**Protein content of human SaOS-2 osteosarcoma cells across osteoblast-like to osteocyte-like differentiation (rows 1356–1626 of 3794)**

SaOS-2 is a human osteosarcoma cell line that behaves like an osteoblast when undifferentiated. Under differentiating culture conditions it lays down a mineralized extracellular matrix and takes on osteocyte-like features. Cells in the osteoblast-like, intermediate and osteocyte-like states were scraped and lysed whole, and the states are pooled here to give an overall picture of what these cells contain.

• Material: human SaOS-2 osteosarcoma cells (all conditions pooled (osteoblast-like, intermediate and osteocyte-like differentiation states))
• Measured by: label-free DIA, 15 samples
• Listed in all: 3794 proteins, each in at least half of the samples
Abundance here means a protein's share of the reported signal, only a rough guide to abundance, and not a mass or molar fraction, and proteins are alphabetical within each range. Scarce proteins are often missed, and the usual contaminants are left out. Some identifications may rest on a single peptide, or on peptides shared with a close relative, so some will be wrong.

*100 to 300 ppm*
{"symbol": "ABCF3", "accession": "Q9NUQ8", "protein_name": "ATP-binding cassette sub-family F member 3"}
{"symbol": "ABI1", "accession": "Q8IZP0", "protein_name": "Abl interactor 1"}
{"symbol": "ACTG1", "accession": "K7EM38", "protein_name": "Actin, cytoplasmic 2"}
{"symbol": "ACTR1B", "accession": "P42025", "protein_name": "Beta-centractin"}
{"symbol": "ADPRS", "accession": "Q9NX46", "protein_name": "ADP-ribosylhydrolase ARH3"}
{"symbol": "AGTRAP", "accession": "Q6RW13", "protein_name": "Type-1 angiotensin II receptor-associated protein"}
{"symbol": "ALDH4A1", "accession": "P30038", "protein_name": "Delta-1-pyrroline-5-carboxylate dehydrogenase, mitochondrial"}
{"symbol": "ALKBH5", "accession": "Q6P6C2", "protein_name": "RNA demethylase ALKBH5"}
{"symbol": "APBA1", "accession": "Q02410", "protein_name": "Amyloid-beta A4 precursor protein-binding family A member 1"}
{"symbol": "AQR", "accession": "O60306", "protein_name": "RNA helicase aquarius"}
{"symbol": "ARF6", "accession": "P62330", "protein_name": "ADP-ribosylation factor 6"}
{"symbol": "ARFIP1", "accession": "P53367", "protein_name": "Arfaptin-1"}
{"symbol": "ARHGAP17", "accession": "Q68EM7", "protein_name": "Rho GTPase-activating protein 17"}
{"symbol": "ARHGEF1", "accession": "Q92888", "protein_name": "Rho guanine nucleotide exchange factor 1"}
{"symbol": "ARHGEF12", "accession": "Q9NZN5", "protein_name": "Rho guanine nucleotide exchange factor 12"}
{"symbol": "ARHGEF40", "accession": "Q8TER5", "protein_name": "Rho guanine nucleotide exchange factor 40"}
{"symbol": "ARSA", "accession": "P15289", "protein_name": "Arylsulfatase A"}
{"symbol": "ASH2L", "accession": "Q9UBL3", "protein_name": "Set1/Ash2 histone methyltransferase complex subunit ASH2"}
{"symbol": "ATP6V1C1", "accession": "P21283", "protein_name": "V-type proton ATPase subunit C 1"}
{"symbol": "ATP6V1E1", "accession": "P36543", "protein_name": "V-type proton ATPase subunit E 1"}
{"symbol": "ATP6V1F", "accession": "Q16864", "protein_name": "V-type proton ATPase subunit F"}
{"symbol": "AUH", "accession": "Q13825", "protein_name": "Methylglutaconyl-CoA hydratase, mitochondrial"}
{"symbol": "BCCIP", "accession": "Q9P287", "protein_name": "BRCA2 and CDKN1A-interacting protein"}
{"symbol": "BDH1", "accession": "Q02338", "protein_name": "D-beta-hydroxybutyrate dehydrogenase, mitochondrial"}
{"symbol": "BIN1", "accession": "O00499", "protein_name": "Myc box-dependent-interacting protein 1"}
{"symbol": "BIRC6", "accession": "Q9NR09", "protein_name": "Dual E2 ubiquitin-conjugating enzyme/E3 ubiquitin-protein ligase BIRC6"}
{"symbol": "BRD4", "accession": "O60885", "protein_name": "Bromodomain-containing protein 4"}
{"symbol": "BRIX1", "accession": "Q8TDN6", "protein_name": "Ribosome biogenesis protein BRX1 homolog"}
{"symbol": "BRMS1L", "accession": "Q5PSV4", "protein_name": "Breast cancer metastasis-suppressor 1-like protein"}
{"symbol": "BUD31", "accession": "P41223", "protein_name": "Protein BUD31 homolog"}
{"symbol": "CAPN2", "accession": "P17655", "protein_name": "Calpain-2 catalytic subunit"}
{"symbol": "CAPZB", "accession": "P47756", "protein_name": "F-actin-capping protein subunit beta"}
{"symbol": "CARS2", "accession": "Q9HA77", "protein_name": "Probable cysteine--tRNA ligase, mitochondrial"}
{"symbol": "CCDC47", "accession": "Q96A33", "protein_name": "PAT complex subunit CCDC47"}
{"symbol": "CDK11B", "accession": "P21127", "protein_name": "Cyclin-dependent kinase 11B"}
{"symbol": "CDK5", "accession": "Q00535", "protein_name": "Cyclin-dependent kinase 5"}
{"symbol": "CETN2", "accession": "P41208", "protein_name": "Centrin-2"}
{"symbol": "CHAF1B", "accession": "Q13112", "protein_name": "Chromatin assembly factor 1 subunit B"}
{"symbol": "CHIC2", "accession": "Q9UKJ5", "protein_name": "Cysteine-rich hydrophobic domain-containing protein 2"}
{"symbol": "CIP2A", "accession": "Q8TCG1", "protein_name": "Protein CIP2A"}
{"symbol": "CKM", "accession": "P06732", "protein_name": "Creatine kinase M-type"}
{"symbol": "CMAS", "accession": "Q8NFW8", "protein_name": "N-acylneuraminate cytidylyltransferase"}
{"symbol": "CNPY3", "accession": "Q9BT09", "protein_name": "Protein canopy homolog 3"}
{"symbol": "COMT", "accession": "P21964", "protein_name": "Catechol O-methyltransferase"}
{"symbol": "CRNKL1", "accession": "Q9BZJ0", "protein_name": "Crooked neck-like protein 1"}
{"symbol": "CSTF1", "accession": "Q05048", "protein_name": "Cleavage stimulation factor subunit 1"}
{"symbol": "CTBP2", "accession": "P56545", "protein_name": "C-terminal-binding protein 2"}
{"symbol": "CTBS", "accession": "Q01459", "protein_name": "Di-N-acetylchitobiase"}
{"symbol": "CTDSPL2", "accession": "Q05D32", "protein_name": "CTD small phosphatase-like protein 2"}
{"symbol": "CTNNBL1", "accession": "Q8WYA6", "protein_name": "Beta-catenin-like protein 1"}
{"symbol": "CYB5A", "accession": "P00167", "protein_name": "Cytochrome b5"}
{"symbol": "CYRIB", "accession": "Q9NUQ9", "protein_name": "CYFIP-related Rac1 interactor B"}
{"symbol": "DAXX", "accession": "Q9UER7", "protein_name": "Death domain-associated protein 6"}
{"symbol": "DCAF1", "accession": "Q9Y4B6", "protein_name": "DDB1- and CUL4-associated factor 1"}
{"symbol": "DDX39A", "accession": "O00148", "protein_name": "ATP-dependent RNA helicase DDX39A"}
{"symbol": "DDX51", "accession": "Q8N8A6", "protein_name": "ATP-dependent RNA helicase DDX51"}
{"symbol": "DDX54", "accession": "Q8TDD1", "protein_name": "ATP-dependent RNA helicase DDX54"}
{"symbol": "DHRS7", "accession": "Q9Y394", "protein_name": "Dehydrogenase/reductase SDR family member 7"}
{"symbol": "DNAJC11", "accession": "Q9NVH1", "protein_name": "DnaJ homolog subfamily C member 11"}
{"symbol": "DPH5", "accession": "Q9H2P9", "protein_name": "Diphthine methyl ester synthase"}
{"symbol": "DPP3", "accession": "Q9NY33", "protein_name": "Dipeptidyl peptidase 3"}
{"symbol": "DTNBP1", "accession": "Q96EV8", "protein_name": "Dysbindin"}
{"symbol": "DTX3L", "accession": "Q8TDB6", "protein_name": "E3 ubiquitin-protein ligase DTX3L"}
{"symbol": "ELP5", "accession": "Q8TE02", "protein_name": "Elongator complex protein 5"}
{"symbol": "EML4", "accession": "Q9HC35", "protein_name": "Echinoderm microtubule-associated protein-like 4"}
{"symbol": "ENGASE", "accession": "Q8NFI3", "protein_name": "Cytosolic endo-beta-N-acetylglucosaminidase"}
{"symbol": "EPM2AIP1", "accession": "Q7L775", "protein_name": "EPM2A-interacting protein 1"}
{"symbol": "EXOSC10", "accession": "Q01780", "protein_name": "Exosome complex component 10"}
{"symbol": "FAH", "accession": "P16930", "protein_name": "Fumarylacetoacetase"}
{"symbol": "FAM120A", "accession": "Q9NZB2", "protein_name": "Constitutive coactivator of PPAR-gamma-like protein 1"}
{"symbol": "FAM177A1", "accession": "Q8N128", "protein_name": "Protein FAM177A1"}
{"symbol": "FAM219A", "accession": "Q8IW50", "protein_name": "Protein FAM219A"}
{"symbol": "FHL1", "accession": "Q5JXI8", "protein_name": "Four and a half LIM domains 1"}
{"symbol": "FNBP1L", "accession": "Q5T0N5", "protein_name": "Formin-binding protein 1-like"}
{"symbol": "FNDC1", "accession": "Q4ZHG4", "protein_name": "Fibronectin type III domain-containing protein 1"}
{"symbol": "FUNDC2", "accession": "Q9BWH2", "protein_name": "FUN14 domain-containing protein 2"}
{"symbol": "FXYD6", "accession": "Q9H0Q3", "protein_name": "FXYD domain-containing ion transport regulator 6"}
{"symbol": "GBP2", "accession": "P32456", "protein_name": "Guanylate-binding protein 2"}
{"symbol": "GCDH", "accession": "Q92947", "protein_name": "Glutaryl-CoA dehydrogenase, mitochondrial"}
{"symbol": "GCLM", "accession": "P48507", "protein_name": "Glutamate--cysteine ligase regulatory subunit"}
{"symbol": "GID8", "accession": "Q9NWU2", "protein_name": "Glucose-induced degradation protein 8 homolog"}
{"symbol": "GLRX5", "accession": "Q86SX6", "protein_name": "Glutaredoxin-related protein 5, mitochondrial"}
{"symbol": "GM2A", "accession": "P17900", "protein_name": "Ganglioside GM2 activator"}
{"symbol": "GMDS", "accession": "O60547", "protein_name": "GDP-mannose 4,6 dehydratase"}
{"symbol": "GMEB2", "accession": "Q9UKD1", "protein_name": "Glucocorticoid modulatory element-binding protein 2"}
{"symbol": "GNAQ", "accession": "P50148", "protein_name": "Guanine nucleotide-binding protein G(q) subunit alpha"}
{"symbol": "GPATCH11", "accession": "Q8N954", "protein_name": "G patch domain-containing protein 11"}
{"symbol": "GPD1L", "accession": "Q8N335", "protein_name": "Glycerol-3-phosphate dehydrogenase 1-like protein"}
{"symbol": "GPS1", "accession": "Q13098", "protein_name": "COP9 signalosome complex subunit 1"}
{"symbol": "GTF2A2", "accession": "P52657", "protein_name": "Transcription initiation factor IIA subunit 2"}
{"symbol": "GTF3C4", "accession": "Q9UKN8", "protein_name": "General transcription factor 3C polypeptide 4"}
{"symbol": "GTPBP4", "accession": "Q9BZE4", "protein_name": "GTP-binding protein 4"}
{"symbol": "HDGFL3", "accession": "Q9Y3E1", "protein_name": "Hepatoma-derived growth factor-related protein 3"}
{"symbol": "HEBP1", "accession": "Q9NRV9", "protein_name": "Heme-binding protein 1"}
{"symbol": "HGH1", "accession": "Q9BTY7", "protein_name": "Protein HGH1 homolog"}
{"symbol": "HINT3", "accession": "Q9NQE9", "protein_name": "Adenosine 5'-monophosphoramidase HINT3"}
{"symbol": "HNRNPDL", "accession": "O14979", "protein_name": "Heterogeneous nuclear ribonucleoprotein D-like"}
{"symbol": "HPF1", "accession": "Q9NWY4", "protein_name": "Histone PARylation factor 1"}
{"symbol": "HS2ST1", "accession": "Q7LGA3", "protein_name": "Heparan sulfate 2-O-sulfotransferase 1"}
{"symbol": "HSD17B11", "accession": "Q8NBQ5", "protein_name": "Estradiol 17-beta-dehydrogenase 11"}
{"symbol": "ICMT", "accession": "O60725", "protein_name": "Protein-S-isoprenylcysteine O-methyltransferase"}
{"symbol": "IFI16", "accession": "Q16666", "protein_name": "Gamma-interferon-inducible protein 16"}
{"symbol": "IKBIP", "accession": "Q70UQ0", "protein_name": "Inhibitor of nuclear factor kappa-B kinase-interacting protein"}
{"symbol": "IMMT", "accession": "Q16891", "protein_name": "MICOS complex subunit MIC60"}
{"symbol": "IMP3", "accession": "Q9NV31", "protein_name": "U3 small nucleolar ribonucleoprotein protein IMP3"}
{"symbol": "IMPA1", "accession": "P29218", "protein_name": "Inositol monophosphatase 1"}
{"symbol": "IRF2BP1", "accession": "Q8IU81", "protein_name": "Interferon regulatory factor 2-binding protein 1"}
{"symbol": "IRGQ", "accession": "Q8WZA9", "protein_name": "Immunity-related GTPase family Q protein"}
{"symbol": "ISCU", "accession": "Q9H1K1", "protein_name": "Iron-sulfur cluster assembly enzyme ISCU"}
{"symbol": "ITGA1", "accession": "P56199", "protein_name": "Integrin alpha-1"}
{"symbol": "KARS1", "accession": "Q15046", "protein_name": "Lysine--tRNA ligase"}
{"symbol": "L2HGDH", "accession": "Q9H9P8", "protein_name": "L-2-hydroxyglutarate dehydrogenase, mitochondrial"}
{"symbol": "LAMA4", "accession": "Q16363", "protein_name": "Laminin subunit alpha-4"}
{"symbol": "LCLAT1", "accession": "Q6UWP7", "protein_name": "Lysocardiolipin acyltransferase 1"}
{"symbol": "LGALS3", "accession": "P17931", "protein_name": "Galectin-3"}
{"symbol": "LGALSL", "accession": "Q3ZCW2", "protein_name": "Galectin-related protein"}
{"symbol": "LGMN", "accession": "Q99538", "protein_name": "Legumain"}
{"symbol": "LRRFIP2", "accession": "Q9Y608", "protein_name": "Leucine-rich repeat flightless-interacting protein 2"}
{"symbol": "LUC7L3", "accession": "O95232", "protein_name": "Luc7-like protein 3"}
{"symbol": "LZIC", "accession": "Q8WZA0", "protein_name": "Protein LZIC"}
{"symbol": "MACROD1", "accession": "Q9BQ69", "protein_name": "ADP-ribose glycohydrolase MACROD1"}
{"symbol": "MAD1L1", "accession": "Q9Y6D9", "protein_name": "Mitotic spindle assembly checkpoint protein MAD1"}
{"symbol": "MAD2L1", "accession": "Q13257", "protein_name": "Mitotic spindle assembly checkpoint protein MAD2A"}
{"symbol": "MAP2K2", "accession": "P36507", "protein_name": "Dual specificity mitogen-activated protein kinase kinase 2"}
{"symbol": "MAP7D1", "accession": "Q3KQU3", "protein_name": "MAP7 domain-containing protein 1"}
{"symbol": "MAPDA", "accession": "Q6DHV7", "protein_name": "N6-Methyl-AMP deaminase"}
{"symbol": "MATN2", "accession": "O00339", "protein_name": "Matrilin-2"}
{"symbol": "MCM2", "accession": "P49736", "protein_name": "DNA replication licensing factor MCM2"}
{"symbol": "MED1", "accession": "Q15648", "protein_name": "Mediator of RNA polymerase II transcription subunit 1"}
{"symbol": "MED15", "accession": "Q96RN5", "protein_name": "Mediator of RNA polymerase II transcription subunit 15"}
{"symbol": "METAP1", "accession": "P53582", "protein_name": "Methionine aminopeptidase 1"}
{"symbol": "MICOS13", "accession": "Q5XKP0", "protein_name": "MICOS complex subunit MIC13"}
{"symbol": "MMTAG2", "accession": "Q9BU76", "protein_name": "Multiple myeloma tumor-associated protein 2"}
{"symbol": "MPZL1", "accession": "O95297", "protein_name": "Myelin protein zero-like protein 1"}
{"symbol": "MRGBP", "accession": "Q9NV56", "protein_name": "MRG/MORF4L-binding protein"}
{"symbol": "MRPL18", "accession": "Q9H0U6", "protein_name": "Large ribosomal subunit protein uL18m"}
{"symbol": "MRPL2", "accession": "Q5T653", "protein_name": "Large ribosomal subunit protein uL2m"}
{"symbol": "MRPL22", "accession": "Q9NWU5", "protein_name": "Large ribosomal subunit protein uL22m"}
{"symbol": "MRPL4", "accession": "Q9BYD3", "protein_name": "Large ribosomal subunit protein uL4m"}
{"symbol": "MRPL44", "accession": "Q9H9J2", "protein_name": "Large ribosomal subunit protein mL44"}
{"symbol": "MTHFD2", "accession": "P13995", "protein_name": "Bifunctional methylenetetrahydrofolate dehydrogenase/cyclohydrolase, mitochondrial"}
{"symbol": "MYH10", "accession": "P35580", "protein_name": "Myosin-10"}
{"symbol": "MYO18A", "accession": "Q92614", "protein_name": "Unconventional myosin-XVIIIa"}
{"symbol": "NAA16", "accession": "Q6N069", "protein_name": "N-alpha-acetyltransferase 16, NatA auxiliary subunit"}
{"symbol": "NAE1", "accession": "Q13564", "protein_name": "NEDD8-activating enzyme E1 regulatory subunit"}
{"symbol": "NAT10", "accession": "Q9H0A0", "protein_name": "RNA cytidine acetyltransferase"}
{"symbol": "NDUFAF3", "accession": "Q9BU61", "protein_name": "NADH dehydrogenase [ubiquinone] 1 alpha subcomplex assembly factor 3"}
{"symbol": "NDUFS6", "accession": "O75380", "protein_name": "NADH dehydrogenase [ubiquinone] iron-sulfur protein 6, mitochondrial"}
{"symbol": "NELFCD", "accession": "Q8IXH7", "protein_name": "Negative elongation factor C/D"}
{"symbol": "NEXN", "accession": "E7EUA0", "protein_name": "Nexilin F-actin binding protein"}
{"symbol": "NFYB", "accession": "P25208", "protein_name": "Nuclear transcription factor Y subunit beta"}
{"symbol": "NID1", "accession": "P14543", "protein_name": "Nidogen-1"}
{"symbol": "NOC3L", "accession": "Q8WTT2", "protein_name": "Nucleolar complex protein 3 homolog"}
{"symbol": "NOP16", "accession": "Q9Y3C1", "protein_name": "Nucleolar protein 16"}
{"symbol": "NUFIP2", "accession": "Q7Z417", "protein_name": "FMR1-interacting protein NUFIP2"}
{"symbol": "NUP160", "accession": "Q12769", "protein_name": "Nuclear pore complex protein Nup160"}
{"symbol": "NUP214", "accession": "A0A8Q3SHZ4", "protein_name": "Nucleoporin 214"}
{"symbol": "NUP37", "accession": "Q8NFH4", "protein_name": "Nucleoporin Nup37"}
{"symbol": "ORC2", "accession": "Q13416", "protein_name": "Origin recognition complex subunit 2"}
{"symbol": "PBDC1", "accession": "Q9BVG4", "protein_name": "Protein PBDC1"}
{"symbol": "PBXIP1", "accession": "Q96AQ6", "protein_name": "Pre-B-cell leukemia transcription factor-interacting protein 1"}
{"symbol": "PDCD4", "accession": "Q53EL6", "protein_name": "Programmed cell death protein 4"}
{"symbol": "PDF", "accession": "Q9HBH1", "protein_name": "Peptide deformylase, mitochondrial"}
{"symbol": "PDS5A", "accession": "Q29RF7", "protein_name": "Sister chromatid cohesion protein PDS5 homolog A"}
{"symbol": "PDS5B", "accession": "Q9NTI5", "protein_name": "Sister chromatid cohesion protein PDS5 homolog B"}
{"symbol": "PDXDC1", "accession": "Q6P996", "protein_name": "Pyridoxal-dependent decarboxylase domain-containing protein 1"}
{"symbol": "PDZD11", "accession": "Q5EBL8", "protein_name": "PDZ domain-containing protein 11"}
{"symbol": "PEF1", "accession": "Q9UBV8", "protein_name": "Peflin"}
{"symbol": "PEX11B", "accession": "O96011", "protein_name": "Peroxisomal membrane protein 11B"}
{"symbol": "PFDN6", "accession": "O15212", "protein_name": "Prefoldin subunit 6"}
{"symbol": "PGD", "accession": "P52209", "protein_name": "6-phosphogluconate dehydrogenase, decarboxylating"}
{"symbol": "PGP", "accession": "A6NDG6", "protein_name": "Glycerol-3-phosphate phosphatase"}
{"symbol": "PICALM", "accession": "Q13492", "protein_name": "Phosphatidylinositol-binding clathrin assembly protein"}
{"symbol": "PIH1D1", "accession": "Q9NWS0", "protein_name": "PIH1 domain-containing protein 1"}
{"symbol": "PLCG1", "accession": "P19174", "protein_name": "1-phosphatidylinositol 4,5-bisphosphate phosphodiesterase gamma-1"}
{"symbol": "PLPBP", "accession": "O94903", "protein_name": "Pyridoxal phosphate homeostasis protein"}
{"symbol": "POLR1F", "accession": "Q3B726", "protein_name": "DNA-directed RNA polymerase I subunit RPA43"}
{"symbol": "PPP1R9B", "accession": "Q96SB3", "protein_name": "Neurabin-2"}
{"symbol": "PRPF31", "accession": "Q8WWY3", "protein_name": "U4/U6 small nuclear ribonucleoprotein Prp31"}
{"symbol": "PRPF38A", "accession": "Q8NAV1", "protein_name": "Pre-mRNA-splicing factor 38A"}
{"symbol": "PSMD13", "accession": "Q9UNM6", "protein_name": "26S proteasome non-ATPase regulatory subunit 13"}
{"symbol": "PSMG1", "accession": "O95456", "protein_name": "Proteasome assembly chaperone 1"}
{"symbol": "PYGL", "accession": "P06737", "protein_name": "Glycogen phosphorylase, liver form"}
{"symbol": "QSOX1", "accession": "O00391", "protein_name": "Sulfhydryl oxidase 1"}
{"symbol": "RAB2A", "accession": "P61019", "protein_name": "Ras-related protein Rab-2A"}
{"symbol": "RAB5A", "accession": "P20339", "protein_name": "Ras-related protein Rab-5A"}
{"symbol": "RANBP3", "accession": "Q9H6Z4", "protein_name": "Ran-binding protein 3"}
{"symbol": "RBBP5", "accession": "Q15291", "protein_name": "Retinoblastoma-binding protein 5"}
{"symbol": "RBM17", "accession": "Q96I25", "protein_name": "Splicing factor 45"}
{"symbol": "REXO4", "accession": "Q9GZR2", "protein_name": "RNA exonuclease 4"}
{"symbol": "RHEB", "accession": "Q15382", "protein_name": "GTP-binding protein Rheb"}
{"symbol": "RIPK1", "accession": "Q13546", "protein_name": "Receptor-interacting serine/threonine-protein kinase 1"}
{"symbol": "RNF25", "accession": "Q96BH1", "protein_name": "E3 ubiquitin-protein ligase RNF25"}
{"symbol": "RPL14", "accession": "P50914", "protein_name": "Large ribosomal subunit protein eL14"}
{"symbol": "RPLP0P6", "accession": "Q8NHW5", "protein_name": "Putative ribosomal protein uL10-like"}
{"symbol": "RPS15", "accession": "P62841", "protein_name": "Small ribosomal subunit protein uS19"}
{"symbol": "RRAS", "accession": "P10301", "protein_name": "Ras-related protein R-Ras"}
{"symbol": "SCAF4", "accession": "O95104", "protein_name": "SR-related and CTD-associated factor 4"}
{"symbol": "SELENOF", "accession": "O60613", "protein_name": "Selenoprotein F"}
{"symbol": "SENP3", "accession": "Q9H4L4", "protein_name": "Sentrin-specific protease 3"}
{"symbol": "SERPINF1", "accession": "P36955", "protein_name": "Pigment epithelium-derived factor"}
{"symbol": "SHMT1", "accession": "P34896", "protein_name": "Serine hydroxymethyltransferase, cytosolic"}
{"symbol": "SHMT2", "accession": "P34897", "protein_name": "Serine hydroxymethyltransferase, mitochondrial"}
{"symbol": "SLC16A3", "accession": "O15427", "protein_name": "Monocarboxylate transporter 4"}
{"symbol": "SLC17A5", "accession": "Q9NRA2", "protein_name": "Sialin"}
{"symbol": "SLC25A3", "accession": "Q00325", "protein_name": "Solute carrier family 25 member 3"}
{"symbol": "SLC2A1", "accession": "P11166", "protein_name": "Solute carrier family 2, facilitated glucose transporter member 1"}
{"symbol": "SLC35A4", "accession": "L0R6Q1", "protein_name": "SLC35A4 upstream open reading frame protein"}
{"symbol": "SLC52A2", "accession": "Q9HAB3", "protein_name": "Solute carrier family 52, riboflavin transporter, member 2"}
{"symbol": "SLC7A1", "accession": "P30825", "protein_name": "High affinity cationic amino acid transporter 1"}
{"symbol": "SMARCD1", "accession": "Q96GM5", "protein_name": "SWI/SNF-related matrix-associated actin-dependent regulator of chromatin subfamily D member 1"}
{"symbol": "SNAPIN", "accession": "O95295", "protein_name": "SNARE-associated protein Snapin"}
{"symbol": "SNTB2", "accession": "Q13425", "protein_name": "Beta-2-syntrophin"}
{"symbol": "SP1", "accession": "P08047", "protein_name": "Transcription factor Sp1"}
{"symbol": "SPARC", "accession": "P09486", "protein_name": "SPARC"}
{"symbol": "SPIN1", "accession": "Q9Y657", "protein_name": "Spindlin-1"}
{"symbol": "SPOUT1", "accession": "Q5T280", "protein_name": "28S rRNA (uridine-N(3))-methyltransferase"}
{"symbol": "SPRYD4", "accession": "Q8WW59", "protein_name": "SPRY domain-containing protein 4"}
{"symbol": "SRSF5", "accession": "Q13243", "protein_name": "Serine/arginine-rich splicing factor 5"}
{"symbol": "STAM", "accession": "Q92783", "protein_name": "Signal transducing adapter molecule 1"}
{"symbol": "STARD3NL", "accession": "O95772", "protein_name": "STARD3 N-terminal-like protein"}
{"symbol": "STON2", "accession": "Q8WXE9", "protein_name": "Stonin-2"}
{"symbol": "STUB1", "accession": "Q9UNE7", "protein_name": "E3 ubiquitin-protein ligase CHIP"}
{"symbol": "SUPT5H", "accession": "O00267", "protein_name": "Transcription elongation factor SPT5"}
{"symbol": "SURF6", "accession": "O75683", "protein_name": "Surfeit locus protein 6"}
{"symbol": "SYNJ2BP", "accession": "P57105", "protein_name": "Synaptojanin-2-binding protein"}
{"symbol": "TBC1D4", "accession": "O60343", "protein_name": "TBC1 domain family member 4"}
{"symbol": "TBL1XR1", "accession": "Q9BZK7", "protein_name": "F-box-like/WD repeat-containing protein TBL1XR1"}
{"symbol": "TCEAL4", "accession": "Q96EI5", "protein_name": "Transcription elongation factor A protein-like 4"}
{"symbol": "TGOLN2", "accession": "O43493", "protein_name": "Trans-Golgi network integral membrane protein 2"}
{"symbol": "THOC6", "accession": "Q86W42", "protein_name": "THO complex subunit 6"}
{"symbol": "TIMM9", "accession": "Q9Y5J7", "protein_name": "Mitochondrial import inner membrane translocase subunit Tim9"}
{"symbol": "TMSB10", "accession": "P63313", "protein_name": "Thymosin beta-10"}
{"symbol": "TOM1", "accession": "O60784", "protein_name": "Target of Myb1 membrane trafficking protein"}
{"symbol": "TOP2A", "accession": "P11388", "protein_name": "DNA topoisomerase 2-alpha"}
{"symbol": "TOR1A", "accession": "O14656", "protein_name": "Torsin-1A"}
{"symbol": "TRIM25", "accession": "Q14258", "protein_name": "E3 ubiquitin/ISG15 ligase TRIM25"}
{"symbol": "TRMT5", "accession": "Q32P41", "protein_name": "tRNA (guanine(37)-N(1))-methyltransferase"}
{"symbol": "TSEN34", "accession": "Q9BSV6", "protein_name": "tRNA-splicing endonuclease subunit Sen34"}
{"symbol": "TUBB6", "accession": "Q9BUF5", "protein_name": "Tubulin beta-6 chain"}
{"symbol": "TXNDC9", "accession": "O14530", "protein_name": "Thioredoxin domain-containing protein 9"}
{"symbol": "TXNRD1", "accession": "Q16881", "protein_name": "Thioredoxin reductase 1, cytoplasmic"}
{"symbol": "UBE2R2", "accession": "Q712K3", "protein_name": "Ubiquitin-conjugating enzyme E2 R2"}
{"symbol": "UBLCP1", "accession": "Q8WVY7", "protein_name": "Ubiquitin-like domain-containing CTD phosphatase 1"}
{"symbol": "UBQLN1", "accession": "Q9UMX0", "protein_name": "Ubiquilin-1"}
{"symbol": "UBQLN2", "accession": "Q9UHD9", "protein_name": "Ubiquilin-2"}
{"symbol": "UBQLN4", "accession": "Q9NRR5", "protein_name": "Ubiquilin-4"}
{"symbol": "UBR4", "accession": "Q5T4S7", "protein_name": "E3 ubiquitin-protein ligase UBR4"}
{"symbol": "UBR5", "accession": "O95071", "protein_name": "E3 ubiquitin-protein ligase UBR5"}
{"symbol": "UBXN7", "accession": "O94888", "protein_name": "UBX domain-containing protein 7"}
{"symbol": "UCK2", "accession": "Q9BZX2", "protein_name": "Uridine-cytidine kinase 2"}
{"symbol": "UFC1", "accession": "Q9Y3C8", "protein_name": "Ubiquitin-fold modifier-conjugating enzyme 1"}
{"symbol": "UGGT2", "accession": "Q9NYU1", "protein_name": "UDP-glucose:glycoprotein glucosyltransferase 2"}
{"symbol": "UNC45A", "accession": "Q9H3U1", "protein_name": "Protein unc-45 homolog A"}
{"symbol": "UQCC3", "accession": "Q6UW78", "protein_name": "Ubiquinol-cytochrome-c reductase complex assembly factor 3"}
{"symbol": "UROD", "accession": "P06132", "protein_name": "Uroporphyrinogen decarboxylase"}
{"symbol": "USP10", "accession": "Q14694", "protein_name": "Ubiquitin carboxyl-terminal hydrolase 10"}
{"symbol": "USP11", "accession": "P51784", "protein_name": "Ubiquitin carboxyl-terminal hydrolase 11"}
{"symbol": "USP36", "accession": "Q9P275", "protein_name": "Ubiquitin carboxyl-terminal hydrolase 36"}
{"symbol": "VMA21", "accession": "Q3ZAQ7", "protein_name": "Vacuolar ATPase assembly integral membrane protein VMA21"}
{"symbol": "VPS36", "accession": "Q86VN1", "protein_name": "Vacuolar protein-sorting-associated protein 36"}
{"symbol": "WARS2", "accession": "Q9UGM6", "protein_name": "Tryptophan--tRNA ligase, mitochondrial"}
{"symbol": "WASF2", "accession": "Q9Y6W5", "protein_name": "Actin-binding protein WASF2"}
{"symbol": "WASL", "accession": "O00401", "protein_name": "Actin nucleation-promoting factor WASL"}
{"symbol": "XPOT", "accession": "O43592", "protein_name": "Exportin-T"}
{"symbol": "YIPF4", "accession": "Q9BSR8", "protein_name": "Protein YIPF4"}
{"symbol": "ZC3HAV1L", "accession": "Q96H79", "protein_name": "Zinc finger CCCH-type antiviral protein 1-like"}
{"symbol": "ZMYM2", "accession": "Q9UBW7", "protein_name": "Zinc finger MYM-type protein 2"}
{"symbol": "ZNF148", "accession": "Q9UQR1", "protein_name": "Zinc finger protein 148"}
{"symbol": "ZNF638", "accession": "Q14966", "protein_name": "Zinc finger protein 638"}
{"symbol": "ZPR1", "accession": "O75312", "protein_name": "Zinc finger protein ZPR1"}